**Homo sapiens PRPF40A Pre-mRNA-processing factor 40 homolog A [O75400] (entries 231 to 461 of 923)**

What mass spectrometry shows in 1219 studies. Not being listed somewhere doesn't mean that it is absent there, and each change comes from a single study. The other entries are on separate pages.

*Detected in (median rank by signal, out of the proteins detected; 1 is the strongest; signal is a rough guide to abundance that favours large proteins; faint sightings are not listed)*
H1792 cells  rank 720 of 2900 (1 study)
SH-SY5Y cells  rank 1100 of 7300 (14 studies, middle half 790 to 1300)
HSMM-C3 cells  rank 860 of 4100 (1 study)
LS174T cells  rank 920 of 4700 (2 studies, 550 to 1300)
mesangial cells  rank 1100 of 6800 (1 study)
HEK293 cells  rank 1000 of 5700 (50 studies, middle half 840 to 1300)
THP-1 cells (Homo sapiens with Semliki Forest virus)  rank 940 of 4900 (1 study)
adipose tissue mast cells  rank 740 of 3000 (1 study)
pleura  rank 1000 of 5500 (1 study)
RKO cells  rank 980 of 5200 (9 studies, middle half 730 to 1100)
NCI-H23 cells  rank 1000 of 5400 (2 studies, 920 to 1100)
thymus  rank 750 of 3100 (1 study)
RH36 cells  rank 890 of 4300 (1 study)
RPMI-8226 cells  rank 950 of 4900 (3 studies, 410 to 1300)
OCI cells  rank 730 of 2900 (1 study)
HUVEC-CS cells  rank 1100 of 5900 (1 study)
SK-MEL-147 cells  rank 1200 of 8000 (1 study)
iPS cells  rank 800 of 3400 (5 studies, 580 to 1000)
HFFF-TERT fibroblasts (Homo sapiens with Vaccinia virus)  rank 1200 of 6900 (2 studies, 950 to 1400)
pheochromocytoma cells  rank 840 of 3600 (1 study)
NT2-D1 cells  rank 970 of 4800 (1 study)
Kasumi-1 cells  rank 990 of 5000 (2 studies, 960 to 1000)
HSC-6 cells  rank 800 of 3200 (1 study)
bone marrow  rank 870 of 3800 (2 studies, 850 to 880)
MIA PaCa-2 cells  rank 1000 of 5200 (11 studies, middle half 770 to 1200)
SUM159PT cells  rank 1000 of 5600 (6 studies, 560 to 1800)
peripheral blood leukocytes  rank 900 of 4100 (1 study)
neural stem cells  rank 1300 of 8400 (2 studies, 1100 to 1400)
NCI-H660 cells  rank 1400 of 9500 (1 study)
Caco-2 cells  rank 1000 of 5200 (5 studies, 600 to 1700)
T-REx-293 cells  rank 1200 of 7100 (2 studies, 1100 to 1300)
glioblastoma stem cells  rank 770 of 2900 (2 studies, 530 to 1000)
HepG2 cells  rank 1100 of 5800 (21 studies, middle half 930 to 1300)
HMy2.C1R cells  rank 1200 of 7700 (1 study)
RPE1 cells  rank 880 of 3800 (4 studies, 730 to 1500)
OECM-1 cells  rank 1200 of 6700 (1 study)
MDA-MB-468 cells  rank 1100 of 5600 (5 studies, 640 to 1300)
SW1710 cells  rank 720 of 2500 (1 study)
OPM-2 cells  rank 1300 of 8100 (1 study)
U2OS cells  rank 1000 of 4800 (20 studies, middle half 790 to 1200)
DU145 cells  rank 1100 of 6200 (2 studies, 910 to 1400)
metastatic pancreatic ductal adenocarcinoma tumor  rank 1200 of 7000 (1 study)
BT-474 cells  rank 1100 of 5800 (4 studies, 300 to 1600)
ventricular zone  rank 740 of 2600 (1 study)
MOLT-4 cells  rank 1100 of 5600 (2 studies, 980 to 1200)
A431/CCKBR cells  rank 870 of 3500 (1 study)
THP-1 cells  rank 980 of 4400 (19 studies, middle half 710 to 1300)
SCC61 cells  rank 840 of 3300 (1 study)
A549 cells (Homo sapiens with Influenza A virus)  rank 1400 of 8600 (3 studies, 760 to 2100)
DLD-1 cells  rank 920 of 3800 (9 studies, middle half 810 to 1200)
HFFF-TERT fibroblasts (Homo sapiens with Human betaherpesvirus 5)  rank 1200 of 7000 (2 studies, 890 to 1600)
fibroblasts  rank 1100 of 5700 (6 studies, 910 to 2600)
OCI-AML3 cells  rank 1100 of 5100 (2 studies, 850 to 1300)
A2780 cells  rank 1200 of 6100 (4 studies, 1000 to 1400)
GAMG cells  rank 1300 of 7000 (2 studies, 1200 to 1300)
brain organoids (Homo sapiens with Oropouche virus)  rank 1100 of 5200 (1 study)
synovial membrane  rank 1300 of 7000 (1 study)
A549 cells  rank 1200 of 6200 (28 studies, middle half 780 to 1500)
RD cells (Homo sapiens with Enterovirus A71)  rank 780 of 2600 (1 study)
NCI-H1975 cells  rank 1100 of 5500 (2 studies, 1000 to 1200)
HFFF2 cells  rank 1200 of 6700 (1 study)
Expi293F cells  rank 890 of 3400 (1 study)
head and neck squamous cell carcinoma tumor  rank 1500 of 9200 (1 study)
HaCaT cells  rank 1100 of 4900 (6 studies, 560 to 1200)
MM.1S cells  rank 1200 of 5600 (8 studies, middle half 940 to 1300)
BxPC-3 cells  rank 890 of 3300 (3 studies, 890 to 1100)
cortical plate  rank 780 of 2600 (1 study)
MelJuSo cells  rank 1100 of 5000 (2 studies, 970 to 1200)
iPSC-derived myoblasts  rank 1200 of 5700 (1 study)
NCI-H2030 cells  rank 1200 of 5600 (2 studies, 1100 to 1200)
tumor pericytes  rank 1200 of 5600 (1 study)
THP-1 macrophages  rank 1100 of 4800 (8 studies, middle half 840 to 1400)
AGS cells  rank 1200 of 5300 (3 studies, 1100 to 1300)
A431 cells  rank 1200 of 6200 (4 studies, 760 to 2800)
OVCAR-8 cells  rank 1300 of 6300 (2 studies, 740 to 1800)
brain endothelial cells  rank 1500 of 8500 (1 study)
cortical organoids  rank 1100 of 4900 (4 studies, 560 to 1800)
ERα-CALUX cells  rank 1100 of 4700 (1 study)
Ramos cells  rank 1100 of 4500 (5 studies, 950 to 2000)
CHME3 cells  rank 980 of 3800 (1 study)
glioblastoma cells  rank 1300 of 6400 (5 studies, 900 to 2600)
SiHa cells  rank 610 of 1400 (1 study)
22Rv1 cells  rank 1200 of 5200 (7 studies, 490 to 2200)
HEL cells  rank 1200 of 5500 (1 study)
induced neurons  rank 1200 of 5900 (5 studies, 690 to 2200)
LNCaP cells  rank 1100 of 5000 (8 studies, middle half 990 to 1200)
Panc-1 cells  rank 1200 of 5900 (7 studies, 630 to 1600)
MDA-MB-231 cells  rank 1100 of 4500 (35 studies, middle half 880 to 1400)
SK-MEL-28 cells  rank 1400 of 7000 (2 studies, 1300 to 1400)
lung endothelial cells  rank 1500 of 8500 (1 study)
HFF-1 cells (Homo sapiens with Human betaherpesvirus 5)  rank 1200 of 5100 (1 study)
PC-3 cells  rank 1100 of 4900 (8 studies, middle half 1000 to 1300)
MCF7 cells  rank 1100 of 4200 (35 studies, middle half 700 to 1300)
MDA-MB-231-LM2 cells  rank 1200 of 5600 (1 study)
DAOY cells  rank 1300 of 5900 (2 studies, 1000 to 1500)
3D bone model  rank 960 of 3300 (1 study)
aortic endothelial cells  rank 1300 of 6100 (2 studies, 1100 to 1500)
NB1 cells  rank 1500 of 8300 (2 studies, 1300 to 1800)
DKFZ-BT40 cells  rank 1200 of 5600 (1 study)
SK-N-SH cells  rank 960 of 3300 (1 study)
kidney endothelial cells  rank 1500 of 8500 (1 study)
MOLM-13 cells  rank 1200 of 4800 (4 studies, 850 to 2400)
SK-BR-3 cells  rank 1200 of 5600 (3 studies, 1000 to 1500)
HEK293T cells (Homo sapiens with Human immunodeficiency virus 2)  rank 500 of 890 (1 study)
ACH-3P cells  rank 850 of 2600 (1 study)
tonsil  rank 1200 of 5000 (1 study)
SCC-25 cells  rank 960 of 3300 (1 study)
MO3.13 cells  rank 690 of 1700 (2 studies, 520 to 860)
HepAD38 cells  rank 1100 of 4400 (1 study)
AMO-1 cells  rank 1100 of 3900 (2 studies, 1000 to 1100)
Burkitt lymphoma tumor  rank 1200 of 4900 (1 study)
Huh1 cells  rank 1300 of 5900 (2 studies, 930 to 1700)
skull  rank 1100 of 4200 (2 studies, 570 to 1600)
SEM cells  rank 1500 of 8100 (1 study)
OMM2.5 cells  rank 990 of 3400 (1 study)
CD4+ CAR-T cells  rank 1200 of 5100 (1 study)
bladder cancer cell lines  rank 1200 of 4900 (1 study)
HCT-15 cells  rank 1300 of 5900 (2 studies, 610 to 2000)
H441 cells  rank 1500 of 7600 (3 studies, 780 to 1600)
exocrine pancreas parenchyma  rank 1300 of 5900 (1 study)
spleen  rank 980 of 3200 (1 study)
naive T cells  rank 1300 of 5400 (1 study)
143B cells  rank 1200 of 4500 (1 study)
cardiac microtissue  rank 1000 of 3300 (1 study)
bone marrow plasma cells  rank 1200 of 4900 (2 studies, 920 to 1500)
stem cell-derived islets  rank 1200 of 4700 (1 study)
HD-MB03 cells  rank 1100 of 4300 (2 studies, 970 to 1300)
pancreatic tumor  rank 1600 of 8200 (2 studies, 1200 to 1900)
RMG-1 cells  rank 880 of 2500 (1 study)
naive B cells  rank 1000 of 3300 (2 studies, 930 to 1100)
SK-N-BE(2) cells  rank 1400 of 6600 (2 studies, 970 to 1900)
transplanted colon organoids  rank 1200 of 4700 (1 study)
memory T cells  rank 1300 of 5500 (1 study)
T47D cells  rank 1200 of 4800 (7 studies, 520 to 1800)
C3A cells  rank 1000 of 3400 (1 study)
ChiPS4 cells  rank 1100 of 3900 (1 study)
RPTEC/TERT1 cells  rank 1100 of 4000 (1 study)
LGG275 astrocytoma cells  rank 1300 of 5300 (1 study)
HUVEC  rank 1400 of 6500 (5 studies, 870 to 2400)
iPSC-derived cardiomyocyte differentiation culture  rank 1200 of 4400 (1 study)
iPSC-derived neurons  rank 1500 of 6800 (6 studies, 800 to 2200)
esophagus  rank 1400 of 5800 (3 studies, 1300 to 1600)
DKFZ-BT66 cells  rank 1400 of 5700 (1 study)
liver sinusoidal endothelial cells  rank 1500 of 6800 (1 study)
NCI-H292 cells  rank 1400 of 6000 (1 study)
SeAx cells  rank 1100 of 3500 (1 study)
hTERT RPE-1 cells  rank 1500 of 7100 (3 studies, 500 to 1600)
colorectal cancer organoids  rank 1400 of 6200 (3 studies, 630 to 2000)
HL-60 cells  rank 1300 of 5400 (5 studies, 580 to 2500)
T cells  rank 1100 of 3900 (6 studies, 500 to 1600)
glioma stem cells  rank 1500 of 7000 (3 studies, 910 to 3600)
regulatory T cells  rank 1000 of 3100 (1 study)
SK-MEL-239 cells  rank 1300 of 4700 (1 study)
luminal progenitor cells  rank 1400 of 5800 (1 study)
H9 embryonic stem cells  rank 1300 of 4600 (1 study)
mobilized peripheral blood CD34+ cells  rank 1700 of 8300 (1 study)
MCF10A cells  rank 1300 of 4500 (10 studies, middle half 1100 to 1500)
U-87 MG cells  rank 1400 of 5200 (4 studies, 1100 to 2000)
bone marrow mesenchymal stem cells  rank 1400 of 5500 (2 studies)
umbilical cord blood  rank 880 of 2200 (1 study)
pancreas  rank 1500 of 6200 (3 studies, 1000 to 2600)
chronic lymphocytic leukemia cells  rank 1200 of 3800 (3 studies, 1100 to 1400)
triple-negative breast cancer cells  rank 900 of 2300 (1 study)
BEAS-2B cells  rank 1400 of 5200 (2 studies, 960 to 1800)
SK-N-SH cells (Homo sapiens with Japanese encephalitis virus)  rank 1100 of 3200 (1 study)
liver endothelial cells  rank 1700 of 8400 (1 study)
IGROV1 cells  rank 1400 of 5200 (1 study)
VL-17A cells  rank 1500 of 6100 (1 study)
leukemic stem/progenitor cells  rank 1700 of 7800 (1 study)
blood outgrowth endothelial cells  rank 1800 of 8300 (1 study)
iPSC-derived astrocytes  rank 1600 of 6800 (4 studies, 1400 to 1600)
intestinal organoid monolayers (Homo sapiens with microbial community)  rank 1500 of 6300 (1 study)
A549 cells (Homo sapiens with Influenza B virus)  rank 1400 of 5300 (1 study)
lentoid bodies  rank 1800 of 8700 (1 study)
Patu-T cells  rank 1000 of 2800 (1 study)
enteroids  rank 1500 of 6300 (1 study)
UPMM2 cells  rank 1100 of 3000 (1 study)
NCI-H838 cells  rank 1100 of 3100 (1 study)
JSQ-3 cells  rank 1100 of 3300 (1 study)
kidney organoids  rank 1200 of 3800 (2 studies, 1000 to 1400)
PNT1A cells  rank 1400 of 5300 (1 study)
umbilical vein endothelial cells  rank 1500 of 5600 (4 studies, 950 to 2000)
H1975 cells  rank 1100 of 3000 (1 study)
U251 cells  rank 1400 of 5400 (3 studies, 1000 to 1700)
UM-UC-3 cells  rank 1300 of 4100 (2 studies, 970 to 1600)
iPSC-derived cardiomyocytes  rank 1500 of 6000 (7 studies, 890 to 4300)
trophoblast stem cells  rank 1400 of 5200 (2 studies, 1100 to 1700)
iPSC-derived microglia  rank 1600 of 6700 (2 studies, 1000 to 2200)
OE33 cells  rank 1300 of 4600 (2 studies, 1200 to 1500)
brainstem organoids  rank 1100 of 3000 (1 study)
JHOC-5 cells  rank 1600 of 6900 (2 studies, 1600 to 1700)
A375 cells  rank 1500 of 5900 (12 studies, middle half 1400 to 1700)
craniopharyngioma  rank 1200 of 3600 (1 study)
pluripotent stem cell-derived neurons  rank 1300 of 4100 (1 study)
SK-HEP-1 cells  rank 1200 of 3600 (1 study)
HK-2 cells  rank 1400 of 4600 (2 studies, 1200 to 1500)
SNU-387 cells  rank 1600 of 6300 (2 studies, 1300 to 1800)
bone marrow leukemic blasts  rank 940 of 2200 (1 study)
endothelial colony forming cells  rank 1800 of 8300 (1 study)
MUTZ-3 cells  rank 1300 of 4200 (1 study)
SK-MEL-2 cells  rank 1600 of 6600 (1 study)
SK-N-SH cells (Homo sapiens with West Nile virus)  rank 1100 of 3200 (1 study)
neural stem cell spheroids  rank 1000 of 2600 (1 study)
UPMM3 cells  rank 1200 of 3200 (1 study)
diffuse intrinsic pontine glioma cells  rank 1000 of 2600 (1 study)
conventional CD4+ T cells  rank 1100 of 3000 (1 study)
Ewing sarcoma cells  rank 1700 of 7300 (1 study)
midbrain organoids  rank 1400 of 4400 (2 studies, 1300 to 1400)
exocrine pancreas  rank 1600 of 5800 (2 studies, 1300 to 1800)
iPSC-derived macrophages  rank 1700 of 7200 (2 studies, 1600 to 1900)
A375R cells  rank 1500 of 5600 (1 study)
dermal lymphatic endothelial cells  rank 1400 of 4600 (1 study)
intestinal epithelial cell monolayers  rank 1500 of 5500 (1 study)
foreskin fibroblasts  rank 1500 of 5100 (2 studies, 900 to 2000)
BT12 cells  rank 1000 of 2400 (1 study)
patient-derived glioblastoma cells  rank 1300 of 4100 (1 study)
CD8+ CAR-T cells  rank 1600 of 6400 (1 study)
A549 cells (Homo sapiens with Severe acute respiratory syndrome coronavirus 2)  rank 1300 of 4100 (4 studies, 580 to 1800)
endothelial cells  rank 1100 of 2700 (2 studies, 520 to 1600)
Caki-1 cells  rank 970 of 2200 (1 study)
AsPC-1 cells  rank 1300 of 4000 (3 studies, 1100 to 1600)
CuFi-5 cells  rank 1300 of 3700 (1 study)
LPS141 cells  rank 1700 of 6600 (1 study)
CD3+ T cells  rank 1200 of 3100 (1 study)
MFM223 and MDA-MB-231 cells  rank 1700 of 6900 (1 study)
liver metastasis  rank 1800 of 7000 (1 study)
cardiac endothelial cells  rank 1900 of 8400 (1 study)
nasal epithelium ALI culture (Homo sapiens with Severe acute respiratory syndrome coronavirus 2)  rank 1400 of 4300 (1 study)
HPAF-II cells  rank 1100 of 2700 (3 studies, 1100 to 1500)
liver spheroids  rank 1600 of 5900 (1 study)
LM3 cells  rank 1500 of 5300 (1 study)